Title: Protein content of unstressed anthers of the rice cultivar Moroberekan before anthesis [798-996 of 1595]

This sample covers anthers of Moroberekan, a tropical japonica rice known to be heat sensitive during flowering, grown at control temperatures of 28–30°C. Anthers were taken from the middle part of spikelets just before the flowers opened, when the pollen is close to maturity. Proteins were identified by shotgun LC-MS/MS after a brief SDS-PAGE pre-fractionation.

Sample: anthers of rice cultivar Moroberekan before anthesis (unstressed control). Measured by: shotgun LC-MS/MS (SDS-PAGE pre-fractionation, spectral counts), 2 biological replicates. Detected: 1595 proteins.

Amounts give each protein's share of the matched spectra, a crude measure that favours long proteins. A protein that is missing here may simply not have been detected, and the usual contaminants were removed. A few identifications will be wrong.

- LOC_Os08g34720.1 (D-3-phosphoglycerate dehydrogenase, chloroplast precursor, putative, expressed) [0.04%]
- LOC_Os05g50600.1 (OsSCP31 - Putative Serine Carboxypeptidase homologue, expressed) [0.04%]
- LOC_Os12g35040.1 (2,3-bisphosphoglycerate-independent phosphoglycerate mutase, putative, expressed) [0.04%]
- LOC_Os06g36700.1 (T-complex protein, putative, expressed) [0.04%]
- LOC_Os11g21990 (expressed protein) [0.04%]
- LOC_Os05g01270.1 (peptidyl-prolyl cis-trans isomerase, putative, expressed) [0.04%]
- LOC_Os02g52390.1 (M16 domain containing zinc peptidase, putative, expressed) [0.04%]
- LOC_Os04g58900.1 (hydrolase, NUDIX family, domain containing protein, expressed) [0.04%]
- AIP1 (DEAD-box ATP-dependent RNA helicase 56) [0.04%]
- LOC_Os01g53000.1 (trehalose synthase, putative, expressed) [0.04%]
- CARA (Carbamoyl phosphate synthase small chain, chloroplastic) [0.04%]
- LOC_Os01g55770.1 (expressed protein) [0.04%]
- LOC_Os02g18380.1 (60S ribosomal protein L27-3, putative, expressed) [0.04%]
- LOC_Os04g18200.1 (dihydrodipicolinate synthase, chloroplast precursor, putative, expressed) [0.04%]
- LOC_Os01g14580.1 (dehydrogenase, putative, expressed) [0.04%]
- OEP24 (Outer envelope pore protein 24, chloroplastic) [0.04%]
- LOC_Os07g02440.1 (peroxidase precursor, putative, expressed) [0.04%]
- LOC_Os03g20520 (endoplasmic reticulum-Golgi intermediate compartment protein 3, putative, expressed) [0.04%]
- LOC_Os02g13640.1 (protein phosphatase 1 regulatory subunit SDS22, putative, expressed) [0.04%]
- LOC_Os01g23610.1 (dihydrolipoyl dehydrogenase, putative, expressed) [0.04%]
- DAHPS1 (Phospho-2-dehydro-3-deoxyheptonate aldolase 1, chloroplastic) [0.04%]
- AGO4B (Protein argonaute 4B) [0.04%]
- Os02g0815500 (Alcohol dehydrogenase class-3) [0.04%]
- LOC_Os05g01470.2 (methionine S-methyltransferase, putative, expressed) [0.04%]
- Os01g0505400 (2-hydroxyacyl-CoA lyase) [0.04%]
- LOC_Os05g30800.1 (26S proteasome non-ATPase regulatory subunit 14, putative, expressed) [0.04%]
- LOC_Os10g35250 (vacuolar protein-sorting protein bro1, putative, expressed) [0.04%]
- LOC_Os03g11140 (pleckstrin homology domain-containing protein-related taxo, putative, expressed) [0.04%]
- LOC_Os08g44360.1 (male sterility protein 2, putative, expressed) [0.04%]
- PBF1 (Proteasome subunit beta type-1) [0.04%]
- LOC_Os03g02740 (phospholipase D, putative, expressed) [0.04%]
- SODCC1 (Superoxide dismutase [Cu-Zn] 1) [0.04%]
- LOC_Os03g02710 (hydroxymethylglutaryl-CoA synthase, putative, expressed) [0.035%]
- LOC_Os07g17120.1 (late embryogenesis abundant protein, putative, expressed) [0.035%]
- LOC_Os02g45540.1 (synthase, putative, expressed) [0.035%]
- LOC_Os06g36400.1 (HAD superfamily phosphatase, putative, expressed) [0.035%]
- LOC_Os02g26320.1 (fasciclin-like arabinogalactan precursor protein, putative, expressed) [0.035%]
- LOC_Os08g40110.2 (peptidase, putative, expressed) [0.035%]
- LOC_Os10g42299 (mitochondrial carrier protein, putative, expressed) [0.035%]
- LOC_Os07g36190.1 (hydrolase, NUDIX family, domain containing protein, expressed) [0.035%]
- FAHD2 (Oxaloacetate tautomerase FAHD2, mitochondrial) [0.035%]
- LOC_Os09g37006.2 (protein of unknown function domain containing protein, expressed) [0.035%]
- ChrSy.fgenesh.mRNA.85 (expressed protein) [0.035%]
- RCS3 (Cysteine synthase) [0.035%]
- LOC_Os03g38970 (metal ion binding protein, putative, expressed) [0.035%]
- TOM20 (Probable mitochondrial import receptor subunit TOM20) [0.035%]
- LOC_Os06g15360.2 (RAD23 DNA repair protein, putative, expressed) [0.035%]
- LOC_Os08g33460.1 (expressed protein) [0.035%]
- Os09g0297000 (Ferrochelatase-1, chloroplastic) [0.035%]
- LOC_Os02g52290.1 (peptidyl-prolyl cis-trans isomerase, FKBP-type, putative, expressed) [0.035%]
- LOC_Os09g24230.1 (haloacid dehalogenase-like hydrolase family protein, putative, expressed) [0.035%]
- Os05g0567100 (Aspartic proteinase oryzasin-1) [0.035%]
- LOC_Os10g26600 (soluble inorganic pyrophosphatase, putative, expressed) [0.035%]
- LOC_Os04g52320.1 (QRT3, putative, expressed) [0.034%]
- LOC_Os02g39950.1 (EF hand family protein, putative, expressed) [0.034%]
- AMT1-1 (Ammonium transporter 1 member 1) [0.034%]
- LOC_Os02g01030.4 (tetratricopeptide repeat domain containing protein, expressed) [0.034%]
- LOC_Os07g42450.1 (ribosomal protein S2, putative, expressed) [0.034%]
- APX5 (Probable L-ascorbate peroxidase 5, chloroplastic) [0.034%]
- LOC_Os02g38810.1 (26S proteasome non-ATPase regulatory subunit 6, putative, expressed) [0.034%]
- LOC_Os01g55780.1 (glycerophosphoryl diester phosphodiesterase family protein, putative, expressed) [0.034%]
- CC-1 (Cytochrome c) [0.034%]
- LOC_Os03g45720 (glyoxalase family protein, putative, expressed) [0.034%]
- LOC_Os12g13930 (3-oxoacyl-reductase, chloroplast precursor, putative, expressed) [0.034%]
- LOC_Os01g55590.1 (AMP-binding enzyme, putative, expressed) [0.034%]
- LOC_Os01g56910.1 (expressed protein) [0.034%]
- LOC_Os03g36750 (cbbY, putative, expressed) [0.034%]
- LOC_Os03g28400 (transport protein particle component, Bet3, domain containing protein, expressed) [0.034%]
- 4CLL1 (4-coumarate--CoA ligase-like 1) [0.034%]
- LOC_Os03g19280.1 (argininosuccinate lyase, putative, expressed) [0.034%]
- LOC_Os07g36465.1 (vacuolar ATP synthase subunit H, putative, expressed) [0.034%]
- LOC_Os01g43090.1 (oxidoreductase, aldo/keto reductase family protein, putative, expressed) [0.034%]
- LOC_Os02g01980.1 (GDSL-like lipase/acylhydrolase, putative, expressed) [0.034%]
- LOC_Os02g21970.1 (26S protease regulatory subunit 6B, putative, expressed) [0.034%]
- LOC_Os10g41960 (eukaryotic translation initiation factor 3 subunit B, putative, expressed) [0.034%]
- LOC_Os06g43850.1 (ATP synthase F1, delta subunit family protein, putative, expressed) [0.034%]
- PIP1-2 (Probable aquaporin PIP1-2) [0.034%]
- LOC_Os08g33440.1 (2-oxo acid dehydrogenases acyltransferase domain containing protein, expressed) [0.034%]
- PRXIIF (Peroxiredoxin-2F, mitochondrial) [0.034%]
- LOC_Os01g02880.1 (fructose-bisphospate aldolase isozyme, putative, expressed) [0.034%]
- LOC_Os01g57570.1 (NADPH-dependent FMN reductase domain containing protein, expressed) [0.034%]
- LOC_Os06g04380.1 (aminomethyltransferase, putative, expressed) [0.034%]
- LOC_Os05g39000.1 (KIP1, putative, expressed) [0.034%]
- LOC_Os05g44050.1 (ras-related protein, putative, expressed) [0.034%]
- CAB1R (Chlorophyll a-b binding protein 1, chloroplastic) [0.034%]
- LOC_Os01g58580.1 (ICE-like protease p20 domain containing protein, putative, expressed) [0.034%]
- LOC_Os03g08440 (ribosomal protein S2, putative, expressed) [0.034%]
- BAS1 (2-Cys peroxiredoxin BAS1, chloroplastic) [0.034%]
- LOC_Os02g40880.1 (ribosomal protein L14, putative, expressed) [0.034%]
- LOC_Os10g21268.1 (ribulose bisphosphate carboxylase large chain precursor, putative, expressed) [0.034%]
- Os08g0117300 (Small ribosomal subunit protein uS15y) [0.034%]
- LOC_Os04g39440.2 (ras-related protein, putative, expressed) [0.034%]
- LOC_Os04g38900.2 (prohibitin, putative, expressed) [0.034%]
- LOC_Os02g09220.1 (cytochrome P450, putative, expressed) [0.034%]
- LOC_Os05g23950.1 (TRAF-type zinc finger family protein, expressed) [0.034%]
- LOC_Os02g47140.2 (L11 domain containing ribosomal protein, putative, expressed) [0.034%]
- LOC_Os04g59150.1 (peroxidase precursor, putative, expressed) [0.034%]
- LOC_Os11g33330 (peptidase, M24 family protein, putative, expressed) [0.034%]
- LOC_Os03g07570 (aminotransferase, putative, expressed) [0.034%]
- LOC_Os03g19250 (AMP-binding enzyme, putative, expressed) [0.034%]
- LOC_Os05g35710.1 (coiled-coil domain-containing protein 47 precursor, putative, expressed) [0.034%]
- LOC_Os03g01190 (dehydrogenase, putative, expressed) [0.034%]
- LOC_Os02g43930.2 (chaperone protein dnaJ, putative, expressed) [0.034%]
- LOC_Os02g52430.1 (regulator of ribonuclease, putative, expressed) [0.034%]
- LOC_Os04g13470.1 (expressed protein) [0.034%]
- LOC_Os04g42580.1 (carboxyvinyl-carboxyphosphonate phosphorylmutase, putative, expressed) [0.034%]
- LOC_Os03g19890 (NADH dehydrogenase 1 alpha subcomplex subunit 5, putative, expressed) [0.034%]
- LOC_Os05g30530.1 (40S ribosomal protein S4, putative, expressed) [0.034%]
- Os01g0953600 (Probable NADPH:quinone oxidoreductase 1) [0.034%]
- LOC_Os08g39550.1 (polygalacturonase inhibitor 2 precursor, putative, expressed) [0.034%]
- AP25 (Aspartyl protease 25) [0.034%]
- LOC_Os04g57350.1 (EH domain-containing protein 1, putative, expressed) [0.034%]
- LOC_Os03g57340 (chaperone protein dnaJ, putative, expressed) [0.034%]
- LOC_Os02g11050.1 (26S protease regulatory subunit, putative, expressed) [0.034%]
- LOC_Os12g38000 (60S ribosomal protein L8, putative, expressed) [0.034%]
- LOC_Os02g37580.1 (fimbrin-like protein 2, putative, expressed) [0.034%]
- LOC_Os12g28270 (amidohydrolase, putative, expressed) [0.034%]
- LOC_Os01g21320.1 (NAD dependent epimerase/dehydratase family domain containing protein, expressed) [0.034%]
- LOC_Os01g68790.3 (RNA recognition motif containing protein, putative, expressed) [0.034%]
- LOC_Os05g05320.1 (PPR repeat domain containing protein, putative, expressed) [0.034%]
- LOC_Os02g48480.1 (expressed protein) [0.034%]
- LOC_Os03g38260 (60S ribosomal protein L19-3, putative, expressed) [0.034%]
- LOC_Os07g01780.1 (GTPase activating protein, putative, expressed) [0.034%]
- LOC_Os06g43640.2 (Ser/Thr protein phosphatase family protein, putative, expressed) [0.034%]
- CHLI (Magnesium-chelatase subunit ChlI, chloroplastic) [0.034%]
- LOC_Os11g06700 (exo70 exocyst complex subunit, putative, expressed) [0.034%]
- LOC_Os04g37600.1 (phosphate carrier protein, mitochondrial precursor, putative, expressed) [0.034%]
- LOC_Os10g05088 (GDSL-like lipase/acylhydrolase, putative, expressed) [0.034%]
- PDIL5-2 (Protein disulfide isomerase-like 5-2) [0.034%]
- LOC_Os03g51000 (3,4-dihydroxy-2-butanone kinase, putative, expressed) [0.034%]
- LOC_Os04g25410.1 (pentatricopeptide repeat domain containing protein, putative, expressed) [0.034%]
- LOC_Os12g10784 (2-dehydro-3-deoxyphosphooctonate aldolase, putative, expressed) [0.034%]
- SC34 (Large ribosomal subunit protein uL16z) [0.034%]
- SSI2 (Stearoyl-[acyl-carrier-protein] 9-desaturase 2, chloroplastic) [0.034%]
- LOC_Os03g13540 (Ser/Thr protein phosphatase family protein, putative, expressed) [0.034%]
- LOC_Os06g44660.1 (fasciclin-like arabinogalactan precursor protein, putative, expressed) [0.034%]
- LOC_Os08g23360.1 (signal recognition particle 68 kDa protein, putative, expressed) [0.034%]
- SKP1 (SKP1-like protein 1) [0.034%]
- OAT (Ornithine aminotransferase, mitochondrial) [0.034%]
- LOC_Os03g57880 (glucan endo-1,3-beta-glucosidase precursor, putative, expressed) [0.034%]
- NAP1;1 (Nucleosome assembly protein 1;1) [0.034%]
- LOC_Os04g28420.2 (peptidyl-prolyl isomerase, putative, expressed) [0.034%]
- LOC_Os08g25720.1 (pyrophosphate--fructose 6-phosphate 1-phosphotransferase subunit alpha, putative, expressed) [0.034%]
- LOC_Os07g44650.1 (LYR motif containing protein, putative, expressed) [0.034%]
- LOC_Os01g68770.1 (selenium-binding protein, putative, expressed) [0.034%]
- LOC_Os10g38050 (HOTHEAD precursor, putative, expressed) [0.034%]
- LOC_Os04g36620.1 (hydrolase, alpha/beta fold family domain containing protein, expressed) [0.034%]
- MSBP1 (Membrane steroid-binding protein 1) [0.034%]
- DAO (2-oxoglutarate-dependent dioxygenase DAO) [0.034%]
- LOC_Os05g13950.1 (eukaryotic translation initiation factor 3 subunit E-interacting protein, putative, expressed) [0.034%]
- LOC_Os05g28280.1 (peptidase, M24 family protein, putative, expressed) [0.034%]
- LOC_Os06g02510.1 (ribosomal protein L13, putative, expressed) [0.034%]
- Os07g0555200 (Eukaryotic translation initiation factor 4G) [0.034%]
- LOC_Os03g05980 (40S ribosomal protein S9-2, putative, expressed) [0.034%]
- LOC_Os05g48510.1 (phenylalanyl-tRNA synthetase beta chain, putative, expressed) [0.034%]
- LOC_Os01g12260.1 (vacuolar ATP synthase subunit E, putative, expressed) [0.034%]
- LOC_Os08g23790.1 (polygalacturonase, putative, expressed) [0.034%]
- LOC_Os03g58700 (vacuolar protein sorting-associated protein 35, putative, expressed) [0.034%]
- AGO4A (Protein argonaute 4A) [0.034%]
- CLPB3 (Chaperone protein ClpB3, mitochondrial) [0.034%]
- LOC_Os12g05430 (ribosomal protein L24, putative, expressed) [0.034%]
- LOC_Os02g13140.1 (xaa-Pro dipeptidase, putative, expressed) [0.034%]
- LOC_Os01g65380.1 (patellin protein, putative, expressed) [0.034%]
- LOC_Os03g19960 (ATP-dependent RNA helicase, putative, expressed) [0.034%]
- LOC_Os04g05050.2 (pectate lyase precursor, putative, expressed) [0.034%]
- LOC_Os03g15120 (imidazole glycerol phosphate synthase hisHF, chloroplast precursor, putative, expressed) [0.034%]
- LOC_Os03g27260 (40S ribosomal protein S6, putative, expressed) [0.034%]
- LOC_Os07g48229.1 (vacuolar-sorting receptor precursor, putative, expressed) [0.034%]
- LOC_Os05g43360.1 (NADH dehydrogenase flavoprotein 2, mitochondrial precursor, putative, expressed) [0.034%]
- LOC_Os03g06200 (aminotransferase, putative, expressed) [0.034%]
- LOC_Os05g30240.1 (PPR repeat domain containing protein, putative, expressed) [0.034%]
- LOC_Os05g07650.1 (transmembrane 9 superfamily member, putative, expressed) [0.034%]
- LOC_Os12g38110 (importin subunit beta, putative, expressed) [0.034%]
- Os05g0117600 (E3 UFM1-protein ligase 1 homolog) [0.034%]
- BIP103 (Proton pump-interactor BIP103) [0.034%]
- LOC_Os09g12290.1 (bifunctional aspartokinase/homoserine dehydrogenase, chloroplast precursor, putative, expressed) [0.034%]
- LOC_Os03g23900 (expressed protein) [0.034%]
- PYRB (Aspartate carbamoyltransferase, chloroplastic) [0.034%]
- LOC_Os12g06270 (retrotransposon protein, putative, unclassified, expressed) [0.034%]
- LOC_Os07g03230.1 (eukaryotic translation initiation factor 3 subunit C, putative, expressed) [0.034%]
- Os05g0150900 (Histidine--tRNA ligase, cytoplasmic) [0.034%]
- LOC_Os02g07810.1 (inactive receptor kinase At2g26730 precursor, putative, expressed) [0.034%]
- LOC_Os03g58204.1 (ribosomal protein L4, putative, expressed) [0.029%]
- LOC_Os01g59740.1 (expressed protein) [0.029%]
- LOC_Os01g07100.1 (expressed protein) [0.029%]
- Os06g0652400 (Probable GDP-L-fucose synthase 1) [0.029%]
- Os06g0486800 (Formate dehydrogenase 1, mitochondrial) [0.029%]
- Os04g0674400 (Anamorsin homolog 1) [0.029%]
- Os08g0548900 (Proteasome subunit alpha type-7-A) [0.029%]
- LOC_Os10g38060 (phospholipase D, putative, expressed) [0.029%]
- LOC_Os01g60110.1 (E2F-related protein, putative, expressed) [0.029%]
- PIP2-2 (Probable aquaporin PIP2-2) [0.029%]
- MPK6 (Mitogen-activated protein kinase 6) [0.029%]
- LOC_Os02g34884.1 (SacI homology domain containing protein, expressed) [0.029%]
- LOC_Os02g14760.2 (CID11, putative, expressed) [0.029%]
- LOC_Os07g38840.2 (expressed protein) [0.029%]
- LOC_Os07g30840.4 (proteasome subunit, putative, expressed) [0.029%]
- LOC_Os01g47690.1 (metallo-beta-lactamase family protein, putative, expressed) [0.029%]
- LOC_Os03g01250 (expressed protein) [0.029%]